**Fibroblast growth factor 2 (FGF2) in Homo sapiens [P09038] (entries 1 to 184 of 369)**

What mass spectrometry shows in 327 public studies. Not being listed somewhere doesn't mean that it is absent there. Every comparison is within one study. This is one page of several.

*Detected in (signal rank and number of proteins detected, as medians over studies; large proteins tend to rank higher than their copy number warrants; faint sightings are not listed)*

- articular chondrocytes [no. 110 of 7200 (1 study)]
- blood serum [no. 280 of 1300 (1 study)]
- IMR-90 cells [no. 880 of 7500 (1 study)]
- HFF-1 cells (Homo sapiens with Human betaherpesvirus 5) [no. 760 of 5100 (1 study)]
- temporal artery [no. 720 of 4200 (1 study)]
- cartilage chondrocytes [no. 640 of 3100 (1 study)]
- dermal fibroblasts [no. 890 of 5700 (9 studies, middle half 770 to 1400)]
- hTERT-BJ-5ta fibroblasts [no. 610 of 2300 (1 study)]
- olfactory neuroepithelial cells [no. 700 of 2900 (1 study)]
- fibroblasts [no. 990 of 5700 (6 studies, 700 to 4300)]
- BJ-5ta cells [no. 1100 of 6400 (1 study)]
- induced pluripotent stem cells [no. 1200 of 7000 (18 studies, middle half 680 to 2000)]
- lentoid bodies [no. 1400 of 8700 (1 study)]
- cardiac fibroblasts [no. 1000 of 3900 (1 study)]
- gingival fibroblasts (Homo sapiens with Human alphaherpesvirus 1) [no. 1300 of 5200 (1 study)]
- cholangiocytes [no. 1500 of 7500 (1 study)]
- SK-OV-3 cells [no. 1300 of 4800 (3 studies, 1200 to 2300)]
- iPSC-derived cardiomyocyte differentiation culture [no. 1200 of 4400 (1 study)]
- mesenchymal stem cells [no. 1300 of 5100 (4 studies, 670 to 1900)]
- Caki-1 cells [no. 660 of 1200 (1 study)]
- thoracic aorta [no. 1500 of 6800 (1 study)]
- bone marrow mesenchymal stromal cells [no. 1300 of 4800 (2 studies, 680 to 2000)]
- BT-549 cells [no. 1600 of 7000 (3 studies, 1400 to 2800)]
- AC16 cells (Homo sapiens with Severe acute respiratory syndrome coronavirus 2) [no. 1300 of 4400 (1 study)]
- skin fibroblasts [no. 1300 of 4400 (7 studies, 490 to 1700)]
- SK-HEP-1 cells [no. 1200 of 3600 (1 study)]
- diffuse intrinsic pontine glioma cells [no. 730 of 1200 (1 study)]
- mesangial cells [no. 1700 of 6800 (1 study)]
- iPSC-derived endothelial cells [no. 1700 of 6700 (1 study)]
- BLM cells [no. 1900 of 7700 (1 study)]
- cancer-associated fibroblasts [no. 1800 of 6700 (2 studies, 1600 to 1900)]
- blood outgrowth endothelial cells [no. 2000 of 8300 (1 study)]
- endothelial colony forming cells [no. 2000 of 8300 (1 study)]
- ChiPS4 cells [no. 1400 of 3900 (1 study)]
- ARPE-19 cells [no. 1800 of 6600 (2 studies, 590 to 3100)]
- fibroblasts (Homo sapiens with Human betaherpesvirus 5) [no. 1900 of 6900 (1 study)]
- H226 cells [no. 1300 of 3100 (1 study)]
- HFF-1 cells [no. 1600 of 4700 (4 studies, 610 to 4700)]
- aortic endothelial cells [no. 2200 of 8600 (1 study)]
- myoblasts [no. 1400 of 3400 (1 study)]
- myoblasts (Homo sapiens with Zika virus) [no. 1400 of 3300 (1 study)]
- placenta barrier model [no. 2100 of 7000 (1 study)]
- HFFF-TERT fibroblasts (Homo sapiens with human cytomegalovirus) [no. 2000 of 5800 (1 study)]
- AC16 cells [no. 2100 of 6500 (2 studies, 1800 to 2400)]
- astrocytes (Homo sapiens with Severe acute respiratory syndrome coronavirus 2) [no. 1900 of 5600 (1 study)]
- liver endothelial cells [no. 2400 of 8400 (1 study)]
- EA.hy926 cells [no. 2300 of 7900 (2 studies, 2300 to 2400)]
- HFFF-TERT fibroblasts (Homo sapiens with Vaccinia virus) [no. 2200 of 6900 (2 studies, 1400 to 3000)]
- HCA2 fibroblasts [no. 1200 of 2000 (1 study)]
- LX-2 cells [no. 2300 of 7300 (2 studies, 2000 to 2500)]
- cardiac endothelial cells [no. 2400 of 8400 (1 study)]
- hTERT RPE-1 cells [no. 2300 of 7100 (3 studies, 1300 to 4900)]
- HFFF-TERT fibroblasts [no. 2300 of 6900 (2 studies, 1400 to 3100)]
- coronary artery smooth muscle cells [no. 1700 of 3800 (1 study)]
- astrocytes (Homo sapiens with Human immunodeficiency virus 1 with Severe acute respiratory syndrome coronavirus 2) [no. 2100 of 5600 (1 study)]
- bone marrow plasma cells [no. 1500 of 2800 (1 study)]
- RPE1 cells [no. 1800 of 4200 (2 studies, 1400 to 2300)]
- trophectoderm-like cells [no. 2600 of 8600 (1 study)]
- Tig120 fibroblasts [no. 1700 of 3500 (1 study)]
- LN-18 cells [no. 1400 of 2300 (1 study)]
- olfactory mucosa [no. 1700 of 3300 (1 study)]
- H9 embryonic stem cells [no. 2000 of 4600 (1 study)]
- HPNE cells [no. 2000 of 4900 (1 study)]
- ACHN cells [no. 1700 of 3400 (1 study)]
- SK-N-SH cells (Homo sapiens with Severe acute respiratory syndrome coronavirus 2) [no. 2000 of 4600 (1 study)]
- SKOV3-IP1 cells [no. 2400 of 6300 (1 study)]
- LGG275 astrocytoma cells [no. 2200 of 5300 (1 study)]
- anterior lens capsule [no. 2300 of 5500 (1 study)]
- foreskin fibroblasts [no. 2200 of 4900 (2 studies, 1300 to 3000)]
- astrocytes [no. 2300 of 5600 (1 study)]
- PNT1A cells [no. 2300 of 5300 (1 study)]
- iPSC-derived astrocytes [no. 2600 of 6900 (3 studies, 1500 to 2700)]
- HFF-1 cells (Homo sapiens with Monkeypox virus) [no. 1700 of 3000 (1 study)]
- kidney [no. 1700 of 3000 (1 study)]
- low-grade serous ovarian carcinoma cell lines [no. 2300 of 5500 (1 study)]
- DKFZ-BT66 cells [no. 2400 of 5700 (1 study)]
- brain endothelial cells [no. 3000 of 8500 (1 study)]
- pancreatic stellate cells [no. 1600 of 2600 (2 studies, 520 to 2800)]
- A-498 cells [no. 2400 of 5300 (2 studies, 1900 to 2800)]
- iris [no. 1700 of 2800 (1 study)]
- A549 cells (Homo sapiens with Influenza A virus) [no. 2800 of 7100 (4 studies, 2400 to 3300)]
- A549 cells [no. 2800 of 7100 (16 studies, middle half 2600 to 3800)]
- RCC4 cells [no. 2700 of 6300 (1 study)]
- skeletal muscle myotubes [no. 2000 of 3600 (1 study)]
- iPSC-derived cardiomyocytes [no. 3500 of 11000 (1 study)]
- alveolar type 2 epithelial cells [no. 1700 of 2600 (1 study)]
- valve interstitial cells [no. 2900 of 7600 (1 study)]
- coronary artery endothelial cells [no. 2300 of 4800 (1 study)]
- kidney tubular epithelial cells [no. 3300 of 9200 (1 study)]
- MRC-5 cells [no. 2000 of 3500 (1 study)]
- synovial fibroblasts [no. 2700 of 6000 (1 study)]
- cerebral organoids [no. 2700 of 6100 (3 studies, 2200 to 4600)]
- JHOC-5 cells [no. 2900 of 6900 (2 studies, 2500 to 3300)]
- HFFF-TERT fibroblasts (Homo sapiens with Human betaherpesvirus 5) [no. 2800 of 6200 (1 study)]
- H460 cells [no. 2900 of 6500 (1 study)]
- glioma stem cells [no. 3300 of 8500 (2 studies, 2800 to 3700)]
- SUM159PT cells [no. 2700 of 5800 (2 studies, 2200 to 3200)]
- A549 cells (Homo sapiens with Human adenovirus C serotype 5) [no. 2700 of 5600 (1 study)]
- white matter [no. 2200 of 3600 (1 study)]
- breast [no. 2400 of 4600 (2 studies, 1300 to 3600)]
- HFFF2 cells [no. 3000 of 6700 (1 study)]
- glioblastoma cells [no. 3000 of 6800 (4 studies, 1600 to 4500)]
- pluripotent stem cells [no. 2700 of 5600 (1 study)]
- melanoma [no. 3100 of 7400 (2 studies, 2700 to 3500)]
- HFF cells infected with parasites (Toxoplasma gondii with Homo sapiens) [no. 2300 of 4000 (1 study)]
- myotubes [no. 2500 of 4800 (1 study)]
- kidney endothelial cells [no. 3400 of 8500 (1 study)]
- A549 cells (Homo sapiens with Severe acute respiratory syndrome coronavirus 2) [no. 2800 of 6000 (2 studies, 2200 to 3400)]
- 2102Ep cells [no. 2100 of 3200 (1 study)]
- tumor pericytes [no. 2700 of 5600 (1 study)]
- brain [no. 2700 of 5500 (2 studies, 2100 to 3300)]
- neural progenitor cells [no. 3000 of 6500 (4 studies, 1300 to 4700)]
- meninges [no. 2100 of 3100 (1 study)]
- CuFi-5 cells [no. 2300 of 3700 (1 study)]
- bone marrow mesenchymal stem cells [no. 2900 of 5500 (2 studies, 2100 to 3700)]
- aortic smooth muscle cells [no. 2800 of 5300 (1 study)]
- 1BR3-hTERT cells [no. 3300 of 7400 (1 study)]
- A431 cells [no. 3500 of 8000 (2 studies, 2800 to 4200)]
- lung endothelial cells [no. 3600 of 8500 (1 study)]
- craniopharyngioma [no. 2400 of 3600 (1 study)]
- U251 cells [no. 3000 of 5700 (2 studies, 1800 to 4100)]
- iPSC-derived neural cells [no. 3600 of 8300 (1 study)]
- double-positive cells [no. 3000 of 5800 (1 study)]
- A549 cells (Homo sapiens with Influenza B virus) [no. 2900 of 5300 (1 study)]
- Caki-2 cells [no. 2300 of 3300 (1 study)]
- embryonic stem cells [no. 3400 of 7200 (5 studies, 1100 to 3400)]
- olfactory bulb [no. 2300 of 3300 (1 study)]
- Hs 578T cells [no. 3100 of 5800 (1 study)]
- MIA PaCa-2 cells [no. 3100 of 5800 (2 studies, 3000 to 3300)]
- colon organoids [no. 3500 of 7500 (1 study)]
- iPSC-derived astrocytes (Homo sapiens with JC polyomavirus) [no. 3600 of 7600 (1 study)]
- C-28/I2 cells [no. 2600 of 3800 (1 study)]
- CHME3 cells [no. 2500 of 3800 (1 study)]
- brainstem [no. 2600 of 4000 (1 study)]
- medulloblastoma [no. 3800 of 8200 (1 study)]
- A1847 cells [no. 2800 of 4400 (1 study)]
- synovial membrane [no. 3500 of 7000 (1 study)]
- medulloblastoma tumor [no. 3800 of 8300 (1 study)]
- Panc-1 cells [no. 3700 of 7800 (3 studies, 2800 to 6000)]
- telencephalic organoids [no. 3300 of 5900 (1 study)]
- HT-1080 cells [no. 4000 of 8900 (1 study)]
- neurons [no. 3300 of 5800 (1 study)]
- temporal cortex [no. 3100 of 5300 (1 study)]
- HUVEC [no. 3700 of 7500 (4 studies, 2200 to 4500)]
- skeletal muscle [no. 3100 of 5100 (1 study)]
- iPSC-derived cardiac cells [no. 3600 of 6800 (1 study)]
- HLE-B3 cells [no. 3000 of 4600 (1 study)]
- NCI-H2030 cells [no. 3900 of 7900 (1 study)]
- HAP1 cells [no. 3800 of 7600 (3 studies, 2600 to 5200)]
- lung [no. 4000 of 8300 (2 studies, 3200 to 4900)]
- MelJuSo cells [no. 3600 of 6700 (1 study)]
- PC-3 cells [no. 3700 of 6900 (3 studies, 3300 to 4100)]
- substantia nigra [no. 3200 of 5200 (1 study)]
- iPSC-derived dopaminergic neurons [no. 4200 of 8800 (1 study)]
- pancreatic cancer cells [no. 3500 of 5900 (2 studies, 2300 to 4600)]
- hepatic stellate cells [no. 3600 of 6400 (1 study)]
- OVCAR-8 cells [no. 3600 of 6300 (2 studies)]
- A549-hACE2 cells (Homo sapiens with Severe acute respiratory syndrome coronavirus 2) [no. 3800 of 6700 (1 study)]
- cerebral cortex [no. 3400 of 5500 (1 study)]
- HMC3 cells [no. 4100 of 8100 (2 studies, 2600 to 5700)]
- granulosa cells [no. 3500 of 5700 (1 study)]
- proximal tubular epithelial cells [no. 3700 of 6400 (1 study)]
- A549-hACE2 cells [no. 3800 of 6700 (1 study)]
- Calu-3 cells (Homo sapiens with Severe acute respiratory syndrome coronavirus 2) [no. 4100 of 7500 (2 studies, 3300 to 4800)]
- iPSC-derived midbrain progenitor cells [no. 3800 of 6700 (1 study)]
- CA1 region of hippocampus [no. 3400 of 5300 (1 study)]
- hippocampus [no. 3500 of 5300 (1 study)]
- OV81.2 cells [no. 4000 of 7200 (1 study)]
- myocardium [no. 3700 of 6000 (1 study)]
- pericytes [no. 3900 of 6500 (1 study)]
- OECM-1 cells [no. 4000 of 6700 (1 study)]
- A375 cells [no. 4100 of 6800 (3 studies, 3400 to 4900)]
- lung adenocarcinoma cells [no. 4200 of 7100 (2 studies, 3200 to 5200)]
- pericytes (Homo sapiens with Human immunodeficiency virus 1 with Severe acute respiratory syndrome coronavirus 2) [no. 4000 of 6500 (1 study)]
- iPSC-derived macrophages [no. 4700 of 9100 (1 study)]
- OV231 cells [no. 4200 of 7200 (1 study)]
- germinal vesicle oocytes [no. 3900 of 6000 (1 study)]
- pericytes (Homo sapiens with Severe acute respiratory syndrome coronavirus 2) [no. 4000 of 6500 (1 study)]
- fibroblasts (Homo sapiens with Murine respirovirus) [no. 4300 of 7300 (1 study)]
- 1321N1 cells [no. 5200 of 11000 (1 study)]
- TIG-3 cells [no. 4100 of 6700 (1 study)]
- Ewing sarcoma cells [no. 4300 of 7300 (1 study)]
- induced neurons [no. 4100 of 6500 (2 studies, 1800 to 6500)]
- T24 cells [no. 4500 of 7700 (2 studies, 3100 to 6000)]